# Macaca mulatta MBL1, Mannose-binding protein C

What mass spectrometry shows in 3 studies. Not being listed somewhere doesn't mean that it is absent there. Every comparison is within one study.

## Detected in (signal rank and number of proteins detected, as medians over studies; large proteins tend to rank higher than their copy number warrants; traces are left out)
- femoral vein  no. 490 of 3300 (1 study)
- aortic arch  no. 620 of 4800 (1 study)
- cerebrospinal fluid  no. 340 of 750 (1 study)
- femoral artery  no. 950 of 3500 (1 study)
- carotid artery  no. 1200 of 4500 (1 study)
- pituitary gland  no. 1700 of 7200 (1 study)
- facial skin  no. 1200 of 3400 (1 study)
- heart  no. 1400 of 3300 (1 study)
- kidney  no. 2000 of 5900 (1 study)
- spleen  no. 2100 of 6400 (1 study)
- adrenal gland  no. 2300 of 7100 (1 study)
- stomach  no. 2300 of 6600 (1 study)
- uterus  no. 2100 of 4800 (1 study)
- ileocecum  no. 2300 of 5300 (1 study)
- thymus  no. 2800 of 6800 (1 study)
- cecum  no. 2800 of 6500 (1 study)
- thyroid gland  no. 2500 of 5000 (1 study)
- fallopian tube  no. 3000 of 6400 (1 study)
- duodenum  no. 3200 of 5900 (1 study)

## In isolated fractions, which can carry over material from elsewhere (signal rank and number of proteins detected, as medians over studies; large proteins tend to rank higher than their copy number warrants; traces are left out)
- blood plasma, depleted of abundant proteins  no. 53 of 300 (1 study)